== BARD1 (BRCA1-associated RING domain protein 1) in Homo sapiens ==

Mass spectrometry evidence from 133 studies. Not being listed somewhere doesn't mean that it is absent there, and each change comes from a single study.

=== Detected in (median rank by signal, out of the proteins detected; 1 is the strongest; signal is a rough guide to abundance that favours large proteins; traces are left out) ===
• D283 Med cells  rank 2600 of 9600 (1 study)
• germinal vesicle oocytes  rank 2200 of 6000 (1 study)
• NALM-6 cells  rank 2800 of 8100 (1 study)
• 2-cell embryo  rank 2400 of 6100 (1 study)
• LNCaP AI cells  rank 3000 of 6700 (1 study)
• OCI-Ly1 cells  rank 3500 of 7900 (1 study)
• SEM cells  rank 3700 of 8100 (1 study)
• SUM159PT cells  rank 3400 of 6800 (2 studies, 3200 to 3600)
• RC-K8 cells  rank 3800 of 7800 (1 study)
• K562 cells  rank 3900 of 8100 (1 study)
• embryoid bodies  rank 4300 of 9500 (1 study)
• 1321N1 cells  rank 4600 of 11000 (1 study)
• HLE-B3 cells  rank 3000 of 4600 (1 study)
• RS4;11 cells  rank 3400 of 5800 (1 study)
• NCI-H660 cells  rank 4500 of 9500 (1 study)
• LNCaP cells  rank 4300 of 8800 (1 study)
• CD4+ T cells  rank 4100 of 7700 (2 studies, 2700 to 5500)
• KBM-7 cells  rank 4000 of 7500 (1 study)
• Flp-In T-REx 293 cells  rank 4300 of 8300 (1 study)
• HaCaT cells (Homo sapiens with Human alphaherpesvirus 1)  rank 3600 of 5800 (1 study)
• HCT116 cells  rank 4600 of 9600 (2 studies, 4300 to 4900)
• Jurkat cells  rank 4400 of 8400 (2 studies, 2600 to 6100)
• HAP1 cells  rank 4200 of 7800 (2 studies, 3500 to 4900)
• blastocyst  rank 3600 of 5800 (1 study)
• THP-1 cells (Homo sapiens with Semliki Forest virus)  rank 3400 of 4900 (1 study)
• THP-1 cells  rank 3800 of 6300 (4 studies, 3600 to 4200)
• LS180 cells  rank 5100 of 11000 (1 study)
• MEL202 R625G-DEG cells  rank 4400 of 7900 (1 study)
• MDA-MB-468 cells  rank 4700 of 8800 (2 studies, 4500 to 4800)
• SK-N-BE(2) cells (Homo sapiens with Human alphaherpesvirus 3)  rank 3800 of 5600 (1 study)
• cancer cell lines  rank 4200 of 6900 (2 studies, 3400 to 5100)
• Huh7 cells  rank 5300 of 11000 (1 study)
• SK-MEL-28 cells  rank 5300 of 11000 (1 study)
• fibroblasts  rank 4500 of 7600 (1 study)
• HaCaT cells  rank 4400 of 7100 (2 studies, 3500 to 5200)
• Mast97 cells  rank 4900 of 8700 (1 study)
• MM.1S cells  rank 4800 of 8300 (1 study)
• cervical squamous cell carcinoma cells  rank 4200 of 6300 (1 study)
• MIA PaCa-2 cells  rank 4100 of 6100 (1 study)
• KCNR cells  rank 5000 of 8700 (1 study)
• MAST109 cells  rank 5000 of 8700 (1 study)
• HEK293 cells  rank 4700 of 7500 (7 studies, 3600 to 5200)
• induced pluripotent stem cells  rank 4800 of 8000 (6 studies, 4200 to 5700)
• renal proximal tubular epithelial cells (Homo sapiens with BK polyomavirus)  rank 4700 of 7500 (1 study)
• U2OS cells  rank 4900 of 8000 (3 studies, 4400 to 5800)
• HepG2 cells  rank 5000 of 8200 (2 studies, 4500 to 5500)
• trophectoderm-like cells  rank 5100 of 8600 (1 study)
• SU.86.86 cells  rank 5000 of 7900 (1 study)
• renal proximal tubular epithelial cells  rank 4900 of 7500 (1 study)
• SH-SY5Y cells  rank 5400 of 9000 (2 studies, 5100 to 5600)
• HEK293T cells  rank 5000 of 7800 (9 studies, middle half 4400 to 5700)
• T-ALL cells  rank 4900 of 7500 (1 study)
• urothelial cells (Homo sapiens with BK polyomavirus)  rank 5000 of 7500 (1 study)
• lymphoma cell lines  rank 5500 of 9100 (1 study)
• urothelial cells  rank 5000 of 7500 (1 study)
• JJN-3 cells  rank 5400 of 8400 (1 study)
• embryonic stem cells  rank 5600 of 9000 (3 studies, 2300 to 6300)
• iPSC-derived cardiomyocytes  rank 5400 of 8500 (2 studies, 3500 to 7300)
• T-REx-293 cells  rank 5600 of 8900 (1 study)
• U937 cells  rank 5100 of 7300 (1 study)
• prostate cancer cells  rank 5900 of 9600 (1 study)
• HT-1080 cells  rank 5700 of 8500 (2 studies, 5200 to 6100)
• KYSE-270 cells  rank 5600 of 8300 (1 study)
• cultured cancer cells  rank 5600 of 8300 (1 study)
• COR-L24 cells  rank 5700 of 8500 (1 study)
• LP-1 cells  rank 5600 of 8100 (1 study)
• MCF7 cells  rank 5800 of 8600 (1 study)
• NCI-H929 cells  rank 5900 of 8500 (1 study)
• Merkel cell carcinoma xenograft tumor (Homo sapiens with Mus musculus)  rank 6700 of 11000 (1 study)
• foreskin fibroblasts  rank 6200 of 9000 (1 study)

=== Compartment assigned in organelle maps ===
• nucleus  U2OS cells, NCI-H1975 cells, NCI-H2009 cells, Flp-In 293 cells, HEK293 cells
• high-density nucleosol, including ribosome  HCC827 cells, MCF7 cells, NCI-H322 cells

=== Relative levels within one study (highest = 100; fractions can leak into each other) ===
• CAL-51 cells 100, MCF7 cells 75, T47D cells 73, HCC1143 cells 73, down to HCC1419 cells 38
• HCC1599 cells 100, MDA-MB-453 cells 71, MDA-MB-231 cells 70, MDA-MB-468 cells 69, down to HCC1937 cells 41
• fractions of neural stem cells: nucleus 100, whole 21, cytosol 10
• fractions of HEK293T cells: REEP5-positive ER membrane vesicles 100, microsomes 27, whole 15

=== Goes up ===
• A. baumannii outer membrane vesicles (100 μg/ml, 3 h) vs PBS — human A549 lung epithelial cells — 1.9× (n=5)
• EBV infection (2 days) vs uninfected — primary B cells isolated from human peripheral blood and cultured — 1.7× (n=3)
• EBV infection (4 days) vs uninfected — primary B cells isolated from human peripheral blood and cultured — 6× (n=3)
• EBV infection (7 days) vs uninfected — primary B cells isolated from human peripheral blood and cultured — 4.6× (n=3)
• EBV infection (14 days) vs uninfected — primary B cells isolated from human peripheral blood and cultured — 4.2× (n=3)
• EBV infection (28 days) vs uninfected — primary B cells isolated from human peripheral blood and cultured — 3.7× (n=3)
• FLAG-UPF3A overexpression vs wild type — human HEK293 cells — quantified only in UPF3A overexpression (n=4)
• MLN4924 (2 µM, 24 h) vs DMSO — human HEK293T cells — 1.6× (n=3)
• MLN4924 vs DMSO in complete medium — human HEK293T cells — 1.5× (n=4)
• MLN4924 vs DMSO in cysteine-free medium — human HEK293T cells — 1.7× (n=4)
• MG132 (from 2 h after infection) vs no MG132, in vaccinia virus infection at 12 h — human HFFF-TERT fibroblasts — 1.6× (n=3)
• 6 h (S phase) vs 0 h after release from palbociclib arrest — human hTERT-RPE-1 cells synchronised with palbociclib — 1.4× (n=2)
• 10 h (G2) vs 0 h after release from palbociclib arrest — human hTERT-RPE-1 cells synchronised with palbociclib — 1.5× (n=2)
• 15 h (M/early G1) vs 0 h after release from palbociclib arrest — human hTERT-RPE-1 cells synchronised with palbociclib — 1.5× (n=2)
• iPSC 201B7 vs parental dermal fibroblasts — human induced pluripotent stem cells 201B7 vs human dermal fibroblasts HDF1388 in culture — quantified only in iPSC (n=3)
• activation for 6 h vs unstimulated — human Jurkat T cells — 1.6× (n=3)
• large cell carcinoma vs adenocarcinoma — early-stage non-small cell lung cancer tumours — 1.5× (n=22)
• large cell neuroendocrine carcinoma vs adenocarcinoma — early-stage non-small cell lung cancer tumours — 2.2× (n=10)
• long-term estrogen-deprived (LTED) vs parental, both serum-starved and unstimulated — human MCF7 breast cancer cells — 1.6× (n=3)
• 500 nM brequinar (7 days) vs DMSO — human PaTu-8902 pancreatic cancer cells — 1.4× (n=3)
• Semliki Forest virus infection vs mock — human THP-1 cells — quantified only in SFV infected (n=4)
• temozolomide for 3 days vs untreated — human U251 glioblastoma cells under continuous temozolomide treatment — 2.2× (n=5)
• temozolomide for 6 days vs untreated — human U251 glioblastoma cells under continuous temozolomide treatment — 2.1× (n=5)

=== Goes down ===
• gefitinib (48 h) vs untreated, both with control siRNA — human A431 epidermoid carcinoma cells — 1.5× (n=3)
• SARS-CoV-2 infection (24 h) vs mock — human Calu-3 cells — 1.6× (n=3)
• Torin plus ATR inhibitor vs Torin alone — cultured human cells (FamB set) — 1.3× (n=4)
• embryoid body differentiation vs undifferentiated stem cells — embryoid bodies differentiated from human HS980 embryonic stem cells vs human HS980 embryonic stem cells — 1.4× (n=3)
• 5 µM FRB44 vs untreated — patient-derived GNS166 glioma stem cells cultured as adherent neural stem cell cultures — 2.4× (n=4)
• gefitinib-resistant HCC827/GR vs parental HCC827 — human HCC827 lung adenocarcinoma cells — quantified only in HCC827 parental (n=3)
• RSL3 vs vehicle (DMSO) — human HT-1080 fibrosarcoma cells — 1.4× (n=3)
• replicative senescent vs proliferative — NP-40-insoluble fraction of human IMR90 lung fibroblasts — quantified only in Proliferative (n=4)
• Inflachromene (5 days) vs untreated — proliferative early-passage human IMR90 lung fibroblasts — quantified only in untreated (n=3)
• DMAG-17 (3 days) vs untreated — proliferative early-passage human IMR90 lung fibroblasts — quantified only in untreated (n=3)
• serum starvation (0.01% FBS, 1 day) vs complete medium — proliferative early-passage human IMR90 lung fibroblasts — quantified only in untreated (n=3)
• replicative senescence vs proliferative cells — human IMR90 lung fibroblasts — quantified only in Proliferative (n=4)
• replicative senescence vs proliferative — human IMR90 lung fibroblasts — 1.9× (n=4)
• replicative senescence vs proliferative, both treated with 8 uM Bortezomib for 4 h — human IMR90 lung fibroblasts — 1.7× (n=4)
• Ngn2-induced neurons (18 days) vs hiPSCs — human hiPSC-derived Ngn2-induced neurons vs human hiPSCs — 15× (n=2)
• day 2 vs day 0 of neuronal differentiation — H9 human embryonic stem cells differentiating into induced neurons by NGN2 induction — 1.4× (n=2)
• day 4 vs day 0 of neuronal differentiation — H9 human embryonic stem cells differentiating into induced neurons by NGN2 induction — 1.6× (n=2)
• day 6 vs day 0 of neuronal differentiation — H9 human embryonic stem cells differentiating into induced neurons by NGN2 induction — 1.8× (n=2)
• day 8 vs day 0 of neuronal differentiation — H9 human embryonic stem cells differentiating into induced neurons by NGN2 induction — 2.7× (n=2); this study has 2 more such comparisons
• day 7 of neuronal induction vs undifferentiated iPSCs — human iPSC-derived cells carrying doxycycline-inducible NGN2, cultured feeder-free — quantified only in iPSC (n=3)
• day 14 of neuronal induction vs undifferentiated iPSCs — human iPSC-derived cells carrying doxycycline-inducible NGN2, cultured feeder-free — quantified only in iPSC (n=3)
• day 60 vs day 5 of maturation, wild type — human iPSC-derived cardiomyocytes — quantified only in WT day 5 (n=3)
• day 60 vs day 5 of maturation, cTnC D65A mutant — human iPSC-derived cardiomyocytes — quantified only in D65A day 5 (n=3)
• iPSC-derived endothelial cells (day 21) vs undifferentiated iPSCs — human iPSC-derived endothelial cells vs human induced pluripotent stem cells — quantified only in iPSC (n=3)
• day 17 of differentiation vs day 0 — human induced pluripotent stem cells differentiated into keratinocytes in culture — 3.2× (n=5)
• day 4 of differentiation vs day 0 iPSCs — human Ff-I01 iPSCs differentiated into hepatocyte-like cells in 2D culture — 2.5× (n=2)
• day 11 of differentiation vs day 0 iPSCs — human Ff-I01 iPSCs differentiated into hepatocyte-like cells in 2D culture — 1.9× (n=3)
• day 13 of differentiation vs day 0 iPSCs — human Ff-I01 iPSCs differentiated into hepatocyte-like cells in 2D culture — 4.1× (n=3)
• day 17 of differentiation vs day 0 iPSCs — human Ff-I01 iPSCs differentiated into hepatocyte-like cells in 2D culture — 5.4× (n=2)
• day 21 of differentiation vs day 0 iPSCs — human Ff-I01 iPSCs differentiated into hepatocyte-like cells in 2D culture — 7.6× (n=3)
• 10 nM R1881 vs ethanol vehicle — human LNCaP cells grown in charcoal-stripped serum medium — quantified only in vehicle (n=3)
• compound T (48 h) vs DMSO — human LNCaP cells — 2.1× (n=3)
• palbociclib (24 h) vs DMSO — human MM.1S multiple myeloma cells — 2.1× (n=2)
• YKL-06-102 (24 h) vs DMSO — human MM.1S multiple myeloma cells — 1.8× (n=2)
• E14 (1 µM, 18 h) vs DMSO — human MM.1S multiple myeloma cells — 1.9× (n=4)
• IFN-γ (48 h) vs no IFN-γ, both with negative control siRNA — human NCI-H1944 lung adenocarcinoma cells — 1.3× (n=3)
• IFN-γ (48 h) vs no IFN-γ, both with PTP4A1 siRNA — human NCI-H1944 lung adenocarcinoma cells — 1.6× (n=3)
• doxycycline-induced CDS2 knockout vs DMSO vehicle — human OMM2.5 uveal melanoma cells expressing Cas9 with a doxycycline-inducible CDS2 sgRNA — 2.5× (n=3)
• differentiation for 10 days vs undifferentiated, wild type — human SH-SY5Y neuroblastoma cells — quantified only in WT undifferentiated (n=3)
• hypoxia vs normoxia, both at pH 6.4 — human SW1222 colorectal cancer cells — 2× (n=3)
• acidic pH 6.4 vs pH 7.4, both in hypoxia — human SW1222 colorectal cancer cells — 2.2× (n=3)
• 2% DMSO vs N2B27 medium without DMSO — human naive pluripotent stem cells differentiated in 2D culture toward trophectoderm — 2×

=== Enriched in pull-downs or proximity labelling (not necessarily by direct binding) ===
• PLK1-3HA pull-down vs control pull-down — anti-HA pull-downs from human cultured cells arrested in mitosis with nocodazole and treated with BI-2536 — quantified only in PLK1-3HA (n=6)
• EPOP L40A pull-down vs GFP alone — anti-FLAG pull-downs from human HEK293 cells stably expressing FLAG-HA-EPOP vs anti-FLAG pull-downs from human HEK293 cells stably expressing FLAG-HA-GFP — quantified only in EPOP L40A (n=4)
• BirA-RAD18 vs BirA control, both UV-exposed with biotin — streptavidin pull-downs from human HEK-293 cells expressing AP-ubiquitin and BirA constructs — 2.2× (n=3)
• BirA*-CoREST1 pull-down vs BirA*-NLS — streptavidin pull-downs from human HEK293T cells transiently expressing BirA* fusion proteins — 2.7× (n=3)
• chromatosome (unmodified H1.2) pull-down vs empty beads — streptavidin-bead pull-downs from human HEK293T cell lysate — quantified only in chromatosome unmodified (n=3)
• EZH2 ProtA-TurboID vs IgG control, after DMSO — human NCI-H69 small cell lung cancer cells — 2.3× (n=3)
• TurboID-TRIM52 pull-down vs TurboID-EGFP pull-down, both untreated — streptavidin pull-downs of biotinylated proteins from human RKO cells expressing TurboID-TRIM52 vs streptavidin pull-downs of biotinylated proteins from human RKO cells expressing TurboID-EGFP — 3.2× (n=3)
• TurboID-TRIM52 pull-down vs TurboID-EGFP pull-down, both with epoxomicin — streptavidin pull-downs of biotinylated proteins from human RKO cells expressing TurboID-TRIM52 vs streptavidin pull-downs of biotinylated proteins from human RKO cells expressing TurboID-EGFP — 4.2× (n=3)
• BRCA1 lacking exon 11 pull-down vs empty vector pull-down — anti-TY-1 pull-downs from human RPE1 hTERT TP53-/- BRCA1-/- cells with dox-inducible BRCA1 constructs — quantified only in BRCA1 delta11 (n=3)

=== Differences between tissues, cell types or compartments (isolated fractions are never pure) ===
• cancer-associated fibroblasts vs cancer cell lines — Homo sapiens — 3.6× lower (n=3)
• nuclear fraction vs cytoplasmic fraction — Homo sapiens HEK293F cells — quantified only in nucleus input (n=4)
• nucleus vs whole cell input — human neural stem cells — 4.4× higher (n=4)
• nucleus vs cytosol — human neural stem cells — 9.2× higher (n=4)

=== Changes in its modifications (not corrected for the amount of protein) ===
• S184 phosphorylation (Q99728): cisplatin for 24 h vs untreated, V5 control cells — human OVCAR5 ovarian cancer cells — quantified only in V5 cisplatin 24h (n=4)
• S184 phosphorylation (Q99728): cisplatin for 24 h vs untreated, V5-CT45 cells — human OVCAR5 ovarian cancer cells — quantified only in CT45 cisplatin 24h (n=4)
• S313 phosphorylation (Q99728): 30 min anti-IgM stimulation vs unstimulated, both with DMSO solvent — human BL-2 Burkitt lymphoma cells — 1.8× higher (n=2)
• S330 phosphorylation (Q99728): orthochromatic stage vs polychromatophilic stage — FACS-sorted erythroid cells from in vitro differentiation of human CD34+ hematopoietic stem and progenitor cells — 3.2× lower (n=4)
• S330 phosphorylation (Q99728): MRTX1257 (24 h) vs DMSO — human MIA PaCa-2 pancreatic cancer cells — 2.2× lower (n=4)
• S330 phosphorylation (Q99728): vvDD-IL2 vaccinia virus infection vs mock — human PANC-1 pancreatic carcinoma cells — 1.8× lower (n=4)
• S330 phosphorylation (Q99728): copanlisib (24 h) vs vehicle control (24 h) — human pancreatic ductal adenocarcinoma cells — 2× lower (n=3)
• S330 phosphorylation (Q99728): copanlisib plus subasumstat (24 h) vs vehicle control (24 h) — human pancreatic ductal adenocarcinoma cells — 1.7× lower (n=3)
• S330 phosphorylation (Q99728): okadaic acid vs untreated — human retinal pigment epithelial cells — 1.5× lower (n=3)
• S330 phosphorylation (Q99728): DYRK1B-SFB overexpression (doxycycline, 36 h) vs DYRK1B control line — human RPE1 epithelial cells — 4.5× lower (n=2)
• S330 phosphorylation (Q99728): 4 days vs 0 min of differentiation — human pluripotent stem cells differentiating into cerebral organoids — 1.3× lower (n=4)
• S330 phosphorylation (Q99728): 8 days vs 0 min of differentiation — human pluripotent stem cells differentiating into cerebral organoids — 1.5× lower (n=4)
• S363 phosphorylation (Q99728): 10% serum (10 min) vs untreated — human DLD-1 cells — 3.1× lower (n=4)
• S364 phosphorylation (Q99728): MRTX1257 (24 h) vs DMSO — human NCI-H358 lung cancer cells — 1.5× lower (n=4)
• S410 phosphorylation (Q99728): vvDD-IL2 vaccinia virus infection vs mock — human PANC-1 pancreatic carcinoma cells — 1.6× lower (n=4)
• S410 phosphorylation (Q99728): copanlisib plus subasumstat (24 h) vs vehicle control (24 h) — human pancreatic ductal adenocarcinoma cells — 1.6× lower (n=3)
• S410 phosphorylation (Q99728): DYRK1A(WT)-SFB overexpression vs parental — human RPE-1 retinal pigment epithelial cells — 3.7× lower (n=4)
• S410 phosphorylation (Q99728): kinase-dead DYRK1A(K188R)-SFB vs wild-type DYRK1A-SFB overexpression — human RPE-1 retinal pigment epithelial cells — 3× higher (n=4)
• T299 phosphorylation (Q99728): MRTX1257 (24 h) vs DMSO — human NCI-H358 lung cancer cells — 2× lower (n=4)
• T299 phosphorylation (Q99728): MRTX1257 (24 h) vs DMSO — human MIA PaCa-2 pancreatic cancer cells — 2.4× lower (n=4)
• T299 phosphorylation (Q99728): vvDD-IL2 vaccinia virus infection vs mock — human PANC-1 pancreatic carcinoma cells — 1.7× lower (n=4)
• T299 phosphorylation (Q99728): copanlisib (24 h) vs vehicle control (24 h) — human pancreatic ductal adenocarcinoma cells — 2.7× lower (n=3)
• T299 phosphorylation (Q99728): copanlisib plus subasumstat (24 h) vs vehicle control (24 h) — human pancreatic ductal adenocarcinoma cells — 2.4× lower (n=3)
• T299 phosphorylation (Q99728): DYRK1B-SFB overexpression (doxycycline, 36 h) vs DYRK1B control line — human RPE1 epithelial cells — 1.8× lower (n=2)
• T299 phosphorylation (Q99728): DYRK1A(WT)-SFB overexpression vs parental — human RPE-1 retinal pigment epithelial cells — 3.8× lower (n=4)
• T299 phosphorylation (Q99728): kinase-dead DYRK1A(K188R)-SFB vs wild-type DYRK1A-SFB overexpression — human RPE-1 retinal pigment epithelial cells — 4.8× higher (n=4)
• T299 phosphorylation (Q99728): 4 days vs 0 min of differentiation — human pluripotent stem cells differentiating into cerebral organoids — 1.3× lower (n=4)
• T299 phosphorylation (Q99728): 8 days vs 0 min of differentiation — human pluripotent stem cells differentiating into cerebral organoids — 1.6× lower (n=4)